**Arabidopsis thaliana At2g28720, Histone H2B.3 [Q9SI96]**

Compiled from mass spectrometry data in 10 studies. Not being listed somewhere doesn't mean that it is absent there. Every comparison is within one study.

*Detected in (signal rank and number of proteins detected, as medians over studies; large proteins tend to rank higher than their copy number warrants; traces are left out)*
- seed [rank 22 of 7800 (1 study)]
- cell suspension culture [rank 140 of 4800 (1 study)]
- seedling (Arabidopsis thaliana with Actinacidiphila bryophytorum) [rank 270 of 2400 (1 study)]
- seedling (Arabidopsis thaliana with Actinacidiphila cocklensis) [rank 380 of 2400 (1 study)]
- leaf epidermis (Arabidopsis thaliana with Fusarium graminearum) [rank 1400 of 3600 (1 study)]
- leaf epidermis [rank 1500 of 3700 (1 study)]
- leaf [rank 1900 of 3700 (1 study)]
- dry seed [rank 1900 of 2800 (1 study)]
- whole plant [rank 2500 of 4900 (3 studies, 1800 to 4100)]

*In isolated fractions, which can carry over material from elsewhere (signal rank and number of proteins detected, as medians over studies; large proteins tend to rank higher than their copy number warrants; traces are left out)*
- shoot, thylakoids [rank 93 of 2600 (1 study)]

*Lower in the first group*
- nitrogen starvation vs control with nitrogen — Arabidopsis thaliana Col-0 plants — 1.9-fold (n=4)
- nitrogen starvation vs control with nitrogen, in atg5 knockout — Arabidopsis thaliana plants — 2.6-fold (n=4)
- nitrogen starvation vs control with nitrogen, in atg7 knockout — Arabidopsis thaliana plants — 4.5-fold (n=4)
- nitrogen starvation vs control with nitrogen, in atg8 nine-gene mutant — Arabidopsis thaliana plants — 3.2-fold (n=4)